## Streptomyces coelicolor SCO5100 (GntR-family regulatory protein)

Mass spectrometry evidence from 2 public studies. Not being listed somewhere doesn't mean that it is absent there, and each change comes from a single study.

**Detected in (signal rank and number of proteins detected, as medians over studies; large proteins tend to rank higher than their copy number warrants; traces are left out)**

cultured cells | #640 of 2100 (2 studies, 520 to 760)

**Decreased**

strain 2H1A vs wild type [Streptomyces coelicolor colonies grown on SFM agar]: 1.8-fold (n=3)
strain 2H1I vs wild type [Streptomyces coelicolor colonies grown on SFM agar]: quantified only in Wild type (n=3)
strain 8H1B vs wild type [Streptomyces coelicolor colonies grown on SFM agar]: 8.1-fold (n=3)
strain 9H1A vs wild type [Streptomyces coelicolor colonies grown on SFM agar]: quantified only in Wild type (n=3)
strain 9H1B vs wild type [Streptomyces coelicolor colonies grown on SFM agar]: 8.1-fold (n=3)